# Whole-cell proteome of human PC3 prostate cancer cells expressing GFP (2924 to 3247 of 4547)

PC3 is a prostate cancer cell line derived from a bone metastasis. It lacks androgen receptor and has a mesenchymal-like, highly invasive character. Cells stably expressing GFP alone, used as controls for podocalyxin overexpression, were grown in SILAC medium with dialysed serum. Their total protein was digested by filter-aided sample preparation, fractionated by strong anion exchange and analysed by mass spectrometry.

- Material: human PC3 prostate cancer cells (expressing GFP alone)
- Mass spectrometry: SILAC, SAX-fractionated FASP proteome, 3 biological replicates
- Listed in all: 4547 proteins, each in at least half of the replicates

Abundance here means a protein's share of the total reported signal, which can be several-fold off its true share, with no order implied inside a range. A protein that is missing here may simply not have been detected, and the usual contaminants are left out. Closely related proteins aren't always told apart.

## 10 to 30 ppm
AAGAB; ACAA2; ACADSB; ADD1; AHCTF1; AKT1; ALG1; ANXA6; ARFGAP3.
ARHGEF7; ARMC6; ATG2A; ATP6V1D; ATXN7L3B; AXL; BCAP29; BCAR3; BRK1.
C5orf22; CAMK1; CASP6; CCDC9; CCZ1/CCZ1B; CD2BP2; CD46; CD55; CDC40.
CDKN2AIPNL; CEP41; CERT1; CFAP36; CHD1; CHRAC1; CLDN3/CLDN6/CLDN4/…; CLPX; CNPY2.
COG4; CROT; CRYL1; CRYZL1; DAXX/SMIM40; DCK; DGAT1; DHFR; DIMT1.
DIP2B; DNAJC2; DPCD; DPF2; DPP4; DUS3L; ELP1; EML2; ESYT2.
FAM120C; FAM177A1; FASTKD5; FLOT2; FN3K; FNBP1L; FYCO1; GLA; GNB1L.
GPX4; GRAMD1B; GTF2E1; GTF2H2C/GTF2H2; GTPBP10; GULP1; GUSB; HOOK3; IL18.
IMP3; IMP4; ISCU; ITGA5; KDM3B; KIF2A; LAD1; LAMTOR2; LARP7.
LCMT1; LRRC57; LSM14A; LSM14B; MAP2K6; MAP4K5; MARCHF5; MED4; METTL3.
MFF; MMP14; MOV10; MPHOSPH10; MPI; MRPL28; MRPL45; MRPS26; MSMO1.
NCOR2; NDUFA7; NDUFAF1; NDUFB6; NELFB; NEXN; NFAT5; NFIX; NFKB1.
NPEPL1; NUB1; NUMB; NXF1; OCRL; OGFOD3; ORC4; OSBPL3; PACS1.
PACSIN3; PAK1IP1; PCCA; PCNP; PFN2; PHIP; PIGU; PIK3C3; PNO1.
POGLUT1; POLDIP2; POLR2M; POLR3A; POP1; PPAT; PPM1B; PQBP1; PRIM2.
PROCR; PRPSAP2; PTPN2; PUM2; PUS7; PVR; RAB23; RABGGTB; RAP1A.
RB1; RBM42; RBM5; RIOK2; RIOX2; RIPK2; RNF181; RPS6KA5; RPS6KB1.
RRBP1; RRP1; SCAMP2; SEC14L2; SEC24A; SEC24D; SELENOT; SERPINF1; SH3KBP1.
SLC25A19; SLC35F2; SLC9A7; SMARCB1; SMARCD2; SMG8; SMNDC1; SNX17; SNX4.
SP100; SPTAN1; SRRM1; SSH3; SSNA1; STK38L; STX18; STX4; STX8.
SUN1; SYMPK; SYNJ2; TAB1; TBC1D17; TDRKH; TKFC; TM7SF2; TMEM11.
TMTC3; TMUB2; TOX4; TRADD; TRIM33; TSEN34; TXNDC9; UBA5; UBE2A.
UBE2T; UBXN7; UFSP2; UQCC3; USP4; VPS26B; VPS4A; WDR70; WNK1.
WTAP; XPNPEP3; YARS2; YES1; YIF1B; ZFTRAF1; ZNF428; ZNF503; ZNF638.

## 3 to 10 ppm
AAK1; ABCC1; ABRAXAS2; ALDH6A1; ALG2; ASAH1; ASF1B; ASL; ATM; ATXN2; BCKDK; CASP2; CCNH; CDK2; CDKN2A; CHMP7; COG5; COG7; COIL.
CST3; CXorf38; DAB2; DDI2; DDX52; DHRS4/DHRS4L1; DHRS7B; DLG5; DNAJC5; DOCK4; DST; ECE1; ECHDC1; EDC3; EP400; EPCAM; FADS1; FRYL; GIT2.
GNE; GTF3C1; HEATR6; HIF1AN; IFIT5; IGFBP2; KIF23; LAMA3; LGMN; LMF2; MAD1L1; MCCC1; MDC1; MDK; MECP2; MRC2; MRPS11; MRPS31; MTIF2.
MTMR2; NARS2; NDUFB4; NELFE; NKRF; NOP9; OGFOD1; OSBPL6; PCK2; PIH1D1; PIP4K2A; PKIB; PLCB3; PLCD1; PPIG; PPOX; PPP1R14B; PREPL; PRMT3.
PSMG4; PTDSS2; PTK7; RBM17; RDH10; RIMOC1; RRM2B; SARG; SCRN3; SHOC2; SLC9A6; SNTB2; SPTLC3; SRXN1; STAU2; STK24; STX10; SYNRG; TAF6.
TCAF1; TIMP3; TPBG; UBAP2; UEVLD; USP8; XAB2; XPO4; YTHDC2; ZDHHC3; ZFAND6; ZMYM2; ZNF346.